## Os01g0814900 (NADH-cytochrome b5 reductase) in Oryza sativa

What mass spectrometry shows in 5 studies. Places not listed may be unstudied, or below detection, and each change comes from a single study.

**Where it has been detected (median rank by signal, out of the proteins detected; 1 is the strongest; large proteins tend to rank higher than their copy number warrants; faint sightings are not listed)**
seed; #880 of 6000 (1 study)
leaf; #1200 of 7800 (3 studies, 690 to 5600)
shoot; #1300 of 4300 (1 study)
shoot (Oryza sativa with Rhizoctonia solani); #1400 of 4300 (1 study)
seedling; #2200 of 4200 (1 study)